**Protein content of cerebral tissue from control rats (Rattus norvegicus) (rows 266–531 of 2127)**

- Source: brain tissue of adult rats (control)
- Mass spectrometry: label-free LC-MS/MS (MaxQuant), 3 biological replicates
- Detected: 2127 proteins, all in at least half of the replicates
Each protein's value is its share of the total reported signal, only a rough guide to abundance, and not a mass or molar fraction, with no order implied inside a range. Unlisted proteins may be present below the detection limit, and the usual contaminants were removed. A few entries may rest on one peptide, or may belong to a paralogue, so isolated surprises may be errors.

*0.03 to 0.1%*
symbol	protein
A0A0G2JSV6	
A0A0G2K1L8	
A0A0G2K4Y7	
A0A0G2K7X0	
A1i3	Alpha-1-inhibitor 3
Aak1	AP2-associated protein kinase 1
Actr1b	Beta-centractin
Actr2	Actin-related protein 2
Ahcy	Adenosylhomocysteinase
Aldh5a1	Succinate-semialdehyde dehydrogenase
Ank2	Ankyrin 2
Anxa5	Annexin
Arf5	ADP-ribosylation factor 5
Arpc2	Arp2/3 complex 34 kDa subunit
Asrgl1	Isoaspartyl peptidase/L-asparaginase
Atp1b2	Sodium/potassium-transporting ATPase subunit beta
Atp2b2	Plasma membrane calcium-transporting ATPase 2
Atp2b4	Plasma membrane calcium-transporting ATPase 4
Atp5mf	ATP synthase F(0) complex subunit f, mitochondrial
B2RZ72	
Bcan	Brevican core protein
Calb2	Calretinin
Canx	Calnexin
Capza2	F-actin-capping protein subunit alpha-2
Capzb	F-actin-capping protein subunit beta
Cct2	T-complex protein 1 subunit beta
Cct4	T-complex protein 1 subunit delta
Cct6a	T-complex protein 1 subunit zeta
Cct7	T-complex protein 1 subunit eta
Cdc42	Cell division control protein 42 homolog
Cend1	C38 protein
Clta	Clathrin light chain
Cox5b	Cytochrome c oxidase subunit 5B, mitochondrial
Cplx2	Complexin-2
Cyc1	Cytochrome c-1
Cyrib	Fam49b protein
D3ZCR3	
Dbn1	Drebrin
Dctn1	Dynactin subunit 1
Dctn2	Dynactin subunit 2
Dlst	Dihydrolipoyllysine-residue succinyltransferase component of 2-oxoglutarate dehydrogenase complex, mitochondrial
Dnajc6	Auxilin
Dstn	Destrin
Epb41l1	Band 4.1-like protein 1
Epb41l2	Erythrocyte membrane protein band 4.1-like 2
Epb41l3	Erythrocyte membrane protein band 4.1-like 3
F1LPS8	
Fh	Fumarate hydratase, mitochondrial
Gad2	Glutamate decarboxylase 2
Glo1	Lactoylglutathione lyase
Gsta1	Glutathione S-transferase
Gstm5	Glutathione S-transferase Mu 5
Gsto1	Glutathione S-transferase omega
Hspe1	10 kDa heat shock protein, mitochondrial
Idh3g	Isocitrate dehydrogenase [NAD] subunit, mitochondrial
Immt	MICOS complex subunit MIC60
Impa1	Inositol-1-monophosphatase
Kpnb1	Importin subunit beta-1
Lancl1	Glutathione S-transferase LANCL1
Lasp1	LIM and SH3 domain protein 1
Map1lc3a	Microtubule-associated protein 1 light chain 3 alpha
Mapre2	Microtubule-associated protein RP/EB family member 2
Mapre3	Microtubule-associated protein RP/EB family member 3
Myh10	Myosin-10
Napg	Gamma-soluble NSF attachment protein
Ndufa10	NADH dehydrogenase [ubiquinone] 1 alpha subcomplex subunit 10, mitochondrial
Ndufa9	NADH dehydrogenase [ubiquinone] 1 alpha subcomplex subunit 9, mitochondrial
Ndufs3	NADH dehydrogenase [ubiquinone] iron-sulfur protein 3, mitochondrial
Nptn	Neuroplastin
Nrgn	Neurogranin
Ogdh	2-oxoglutarate dehydrogenase complex component E1
Oxct1	Succinyl-CoA:3-ketoacid coenzyme A transferase 1, mitochondrial
Oxr1	Oxidation resistance protein 1
Pafah1b1	Platelet-activating factor acetylhydrolase IB subunit alpha
Pc	Pyruvate carboxylase, mitochondrial
Pcbp2	Poly(rC) binding protein 2
Pcmt1	Protein-L-isoaspartate(D-aspartate) O-methyltransferase
Pde1b	Dual specificity calcium/calmodulin-dependent 3',5'-cyclic nucleotide phosphodiesterase 1B
Pfkl	ATP-dependent 6-phosphofructokinase, liver type
Phb1	Prohibitin 1
Phb2	Prohibitin
Phgdh	D-3-phosphoglycerate dehydrogenase
Phyhip	Phytanoyl-CoA hydroxylase-interacting protein
Phyhipl	Phytanoyl-CoA hydroxylase-interacting protein-like
Pin1	Peptidyl-prolyl cis-trans isomerase
Pitpna	Phosphatidylinositol transfer protein alpha isoform
Ppp1r7	Protein phosphatase 1 regulatory subunit 7
Prkaca	cAMP-dependent protein kinase catalytic subunit alpha
Prkcb	Protein kinase C beta type
Psd3	Pleckstrin and Sec7 domain containing 3
Ptprz1	Receptor-type tyrosine-protein phosphatase zeta
Pygm	Alpha-1,4 glucan phosphorylase
Q499Q4	
Rab10	small monomeric GTPase
Rab14	Ras-related protein Rab-14
Rab1A	Ras-related protein Rab-1A
Rab2a	Ras-related protein Rab-2A
Rag1	V(D)J recombination-activating protein 1
Rhoa	Transforming protein RhoA
Rps3a	Small ribosomal subunit protein eS1
Rtn3	Reticulon-3
Rufy3	Protein RUFY3
Septin3	Neuronal-specific septin-3
Sfnl1	Similar to 14-3-3 protein sigma
Sfxn3	Sidoreflexin
Sh3glb2	Endophilin-B2
Slc17a7	Vesicular glutamate transporter 1
Slc1a3	Amino acid transporter
Slc25a11	Mitochondrial 2-oxoglutarate/malate carrier protein
Slc25a22	Mitochondrial glutamate carrier 1
Sod1	Superoxide dismutase [Cu-Zn]
Stmn1	Stathmin
Stx1a	Syntaxin-1A
Suclg1	Succinate--CoA ligase [ADP/GDP-forming] subunit alpha, mitochondrial
Sv2b	Synaptic vesicle glycoprotein 2B
Taldo1	Transaldolase
Tcp1	T-complex protein 1 subunit alpha
Tf	Serotransferrin
Txn	Thioredoxin
Ube2n	Ubiquitin-conjugating enzyme E2 N
Uqcrb	Cytochrome b-c1 complex subunit 7
Uqcrfs1	Cytochrome b-c1 complex subunit Rieske, mitochondrial
Vapa	Vesicle-associated membrane protein-associated protein A
Vdac3	Non-selective voltage-gated ion channel VDAC3
Vps35	Vacuolar protein sorting-associated protein 35
Wdr7	WD repeat-containing protein 7

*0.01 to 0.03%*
gene	name
6430548M08Rikl	RIKEN cDNA 6430548M08 gene like
A1m	Alpha-1-macroglobulin
Aars1	Alanine--tRNA ligase, cytoplasmic
Acsl6	Long-chain-fatty-acid--CoA ligase 6
Actn1	Actinin, alpha 1
Add2	Adducin 2
Adh5	Alcohol dehydrogenase class-3
Ahcyl1	S-adenosylhomocysteine hydrolase-like protein 1
Aldh2	Aldehyde dehydrogenase, mitochondrial
Aldh6a1	methylmalonate-semialdehyde dehydrogenase (CoA acylating)
Ap2s1	AP-2 complex subunit sigma
Arl8b	ADP-ribosylation factor-like protein 8B
Arpc3	Actin-related protein 2/3 complex subunit 3
Atic	Bifunctional purine biosynthesis protein ATIC
Atl1	Atlastin-1
Atp2b1	Plasma membrane calcium-transporting ATPase 1
Atp5f1d	ATP synthase F(1) complex subunit delta, mitochondrial
Atp5mg	ATP synthase F(0) complex subunit g, mitochondrial
Atp6v1d	V-type proton ATPase subunit D
Auh	Methylglutaconyl-CoA hydratase, mitochondrial
B2RZA9	
Baiap2	BAR/IMD domain-containing adapter protein 2
Bcas1	Breast carcinoma-amplified sequence 1 homolog
Bcat1	Branched-chain-amino-acid aminotransferase, cytosolic
Bpnt1	3'(2'),5'-bisphosphate nucleotidase 1
Camk2g	Calcium/calmodulin-dependent protein kinase type II subunit gamma
Cbr1	Carbonyl reductase [NADPH] 1
Cdc37	Hsp90 co-chaperone Cdc37
Cisd1	CDGSH iron-sulfur domain-containing protein 1
Cltb	Clathrin light chain B
Cmpk1	UMP-CMP kinase
Cndp2	Cytosolic non-specific dipeptidase
Cnrip1	CB1 cannabinoid receptor-interacting protein 1
Coro1b	Coronin
Coro1c	Coronin
Cotl1	Coactosin-like protein
Cyfip1	Cytoplasmic FMR1-interacting protein
D3ZHX3	
D3ZWR4	
Ddah1	N(G),N(G)-dimethylarginine dimethylaminohydrolase 1
Dnajc5	DnaJ homolog subfamily C member 5
Dnm2	Dynamin-2
Dnm3	Dynamin-3
Dnpep	Aspartyl aminopeptidase
Echs1	Enoyl-CoA hydratase, mitochondrial
Eef1b2	Elongation factor 1-beta
Ehd3	EH domain-containing protein 3
Eprs1	Bifunctional glutamate/proline--tRNA ligase
Esd	S-formylglutathione hydrolase
Fabp3	Fatty acid-binding protein, heart
Fabp5	Fatty acid-binding protein 5
Fabp7	Fatty acid-binding protein, brain
G3V984	
G6pdx	Glucose-6-phosphate 1-dehydrogenase
Ggt7	Glutathione hydrolase 7
Grb2	Growth factor receptor-bound protein 2
Hagh	Hydroxyacylglutathione hydrolase, mitochondrial
Idh1	Isocitrate dehydrogenase [NADP] cytoplasmic
Idh2	Isocitrate dehydrogenase [NADP], mitochondrial
Impact	Protein IMPACT
Kif5c	Kinesin heavy chain isoform 5C
Lap3	Cytosol aminopeptidase
LOC100360491	60S ribosomal protein L13
Mtch2	Mitochondrial carrier homolog 2
Ncan	Neurocan core protein
Ndufa12	NADH dehydrogenase [ubiquinone] 1 alpha subcomplex subunit 12
Ndufab1	Acyl carrier protein
Ndufb10	NADH dehydrogenase [ubiquinone] 1 beta subcomplex subunit 10
Ndufs2	NADH dehydrogenase [ubiquinone] iron-sulfur protein 2, mitochondrial
Ndufs8	NADH dehydrogenase [ubiquinone] iron-sulfur protein 8, mitochondrial
Nfasc	Neurofascin
Nipsnap2	Glioblastoma amplified sequence
Npm1	Nucleophosmin
Nrcam	Neuronal cell adhesion molecule
Nsfl1c	NSFL1 cofactor p47
Ola1	Obg-like ATPase 1
P4hb	Protein disulfide-isomerase
Pabpc1	Polyadenylate-binding protein 1
Pdia6	Protein disulfide-isomerase A6
Pdxp	Chronophin
Pfn2	Profilin-2
Pgm2l1	Phosphoglucomutase 2-like 1
Pip4k2b	Phosphatidylinositol 5-phosphate 4-kinase type-2 beta
Ppa1	inorganic diphosphatase
Ppfia3	Liprin-alpha-3
Ppid	Peptidyl-prolyl cis-trans isomerase D
Ppp1r1b	Protein phosphatase 1 regulatory subunit 1B
Ppp2r2a	Serine/threonine-protein phosphatase 2A 55 kDa regulatory subunit B alpha isoform
Ppp3cb	Serine/threonine-protein phosphatase
Prdx3	Thioredoxin-dependent peroxide reductase, mitochondrial
Prkcg	Protein kinase C gamma type
Prps1	Ribose-phosphate pyrophosphokinase 1
Psma1	Proteasome subunit alpha type-1
Psma5	Proteasome subunit alpha type
Psma7	Proteasome subunit alpha type
Psmc2	26S proteasome regulatory subunit 7
Psmd11	26S proteasome non-ATPase regulatory subunit 11
Psmd2	26S proteasome non-ATPase regulatory subunit 2
Ptges3	Prostaglandin E synthase 3
Ptpa	Serine/threonine-protein phosphatase 2A activator
Q3ZAU6	
Q64538	Serine/threonine-protein phosphatase
Q6P6T6	
Rab11b	Ras-related protein Rab-11B
Rab5c	small monomeric GTPase
Rab7a	Ras-related protein Rab-7a
Rack1	Small ribosomal subunit protein RACK1
Ranbp1	RAN binding protein 1
Rap1b	Ras-related protein Rap-1b
Rph3a	Rabphilin-3A
Rpl15	Large ribosomal subunit protein eL15
Rpl3	Large ribosomal subunit protein uL3
Rpl4	Large ribosomal subunit protein uL4
Rpl5	Large ribosomal subunit protein uL18
Rpl7	Large ribosomal subunit protein uL30
Rps10	Small ribosomal subunit protein eS10
Rps19	Small ribosomal subunit protein eS19
Rps2	Small ribosomal subunit protein uS5
Rps27a	Ubiquitin-ribosomal protein eS31 fusion protein
Rps3	Small ribosomal subunit protein uS3
Rps8	40S ribosomal protein S8
Rtn4	Reticulon
Sdhb	Succinate dehydrogenase [ubiquinone] iron-sulfur subunit, mitochondrial
Septin2	Septin-2
Septin8	Septin
Sirt2	NAD-dependent protein deacetylase sirtuin-2
Skp1	S-phase kinase-associated protein 1
Slc12a5	Solute carrier family 12 member 5
St13	Hsc70-interacting protein
Syngr1	Synaptogyrin-1
Syngr3	Synaptogyrin 3
Thy1	Thy-1 membrane glycoprotein
Tomm70	Mitochondrial import receptor subunit TOM70
Tpp2	Tripeptidyl-peptidase 2
Tst	Thiosulfate sulfurtransferase
Ube2v1	Ubiquitin conjugating enzyme E2 V1
Ubqln2	Ubiquilin 2
Uqcrq	Cytochrome b-c1 complex subunit 8
Wasf1	Actin-binding protein WASF1
X1WI37	